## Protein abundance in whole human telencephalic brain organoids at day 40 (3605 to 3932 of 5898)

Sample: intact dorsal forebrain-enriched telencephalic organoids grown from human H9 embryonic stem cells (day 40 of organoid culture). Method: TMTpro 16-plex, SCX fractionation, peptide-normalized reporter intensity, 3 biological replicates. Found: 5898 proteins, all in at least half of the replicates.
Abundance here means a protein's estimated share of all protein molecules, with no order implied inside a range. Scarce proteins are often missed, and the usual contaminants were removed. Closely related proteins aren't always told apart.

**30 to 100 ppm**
ABHD14A; ABHD14B; ACAA1; ACSF2; ACSF3; ADISSP; AFG2A; AGAP3; AHCYL2; AK6.
ALG9; AMDHD2; AMZ2; ANAPC4; ANKRD50; AP4S1; APAF1; ARHGEF12; ARHGEF7; ARL6.
ARMH3; ARSB; ASAP2; ASAP3; ATE1; ATG7; ATP8A1; BAG1; BCAT2; BCDIN3D.
BCKDHA; BCL11A; BCL9; BICD2; BMS1; BNIP3; BRD7; C2orf49; CACNA2D2; CAMKK2.
CAMLG; CBR4; CCDC51; CCDC90B; CDC27; CDC40; CDH11; CENPVL3; CHKA; CHST10.
CIAO2B; CLGN; CLIC6; CLIP1; CLN5; CLPTM1L; COMMD2; COMMD9; CPD; CPT1C.
CPTP; CRYBB1; CSNK1E; CUL2; CUSTOS; DCAF8; DCTD; DCX; DDOST; DDR1.
DDX27; DHRS13; DHRS7B; DICER1; DLG1; DNAJB5; DNAJC13; DNAJC6; DNAL4; DNM1.
DNTTIP2; DOCK1; DPP6; EDIL3; EED; EFS; EIF2B5; EIF4E2; EIF4G3; ELF2.
ELP6; EMC10; EMC7; EPB41L5; EPHA4; EPN2; ERC1; ERCC2; EXD2; FAF2.
FAM120B; FAM131B; FAR1; FBXO2; FEZ1; FGD4; FHL3; FKBP15; FKBP9; FLAD1.
FLNC; FRMD4A; FUCA2; GAB1; GADD45GIP1; GATB; GBE1; GEMIN2; GEMIN4; GEMIN8.
GFOD1; GINS1; GLCCI1; GLT8D1; GOLGA3; GOLPH3L; GOLT1B; GPALPP1; GPATCH11; GRB10.
GTF2E1; HABP4; HARS2; HAX1; HEATR6; HECA; HECTD1; HMCES; HOMER1; HSPG2.
ID4; IDH3G; IFT140; IFT74; IGFBP3; INF2; INPPL1; ISOC2; ITPK1; ITPRIP.
KAT7; KATNB1; KCMF1; KDM4B; KIF3B; KIF5A; KLHL22; KRR1; L2HGDH; LIN9.
LPGAT1; LPP; LRRC41; LRRFIP1; LRWD1; LSM10; MAP3K7; MAVS; MBD1; MBLAC2.
ME2; MED1; MED16; MFF; MFSD10; MKI67; MLST8; MOB3A; MPP2; MRGBP.
MRPS18B; MSH3; MSTO1; MTFR1L; MTRES1; NAA30; NAA40; NAB2; NACAD; NCBP2AS2.
NEIL2; NEO1; NGLY1; NMRAL1; NMT2; NOP53; NOP9; NRAS; NRCAM; NT5DC1.
NTM; OGFOD1; OSBPL9; PARG; PAXBP1; PDCD11; PDLIM1; PEX11B; PHF20L1; PI4K2A.
PIK3R4; PISD; PLCD1; PLCG1; PLEC; PLIN2; PLOD2; PLOD3; PLXNA1; PLXNA4.
PMF1; PNO1; PNPLA8; POGK; POGLUT1; POGLUT2; POLA1; POU3F4; PPFIA2; PPFIA3.
PPP4R3B; PRPF39; PSEN1; PSTPIP2; PTDSS2; PTGR2; PTGR3; PTPN12; PUM3; RANBP6.
RBM5; RBMX2; REPS1; RETREG3; RFC1; RINT1; RLIG1; RNASEH2C; RNF114; ROGDI.
RPAP1; RPRD2; SBF1; SCAI; SCD5; SCG2; SCLY; SCO2; SCRN3; SDHC.
SEC14L2; SETD3; SETD7; SHOC2; SIRT6; SLC12A2; SLC9A6; SLMAP; SMG8; SNCB.
SNRNP27; SNX30; SPAST; SSBP4; SSRP1; STK11IP; STRIP1; STX16; SUPT7L; TAF6.
TANC2; TAOK1; TBRG4; TDRKH; TECPR1; TELO2; THUMPD3; TIMM17B; TMEM120A; TMEM214.
TMEM245; TMEM70; TMLHE; TOE1; TRAPPC11; TRAPPC8; TRIM36; TRIO; TSC2; TTI2.
UBR5; UBR7; UHRF2; UNC119; UNG; UQCC2; URI1; USP22; UTP15; UTP4.
VEZT; WASHC4; WDCP; WDR7; WDR91; WIPI2; WNT5B; WRAP53; XXYLT1; YBX3.
ZDHHC13; ZFP36L1; ZNF148; ZNF574; ZNF609; ZNF618; ZNRF2; ZW10.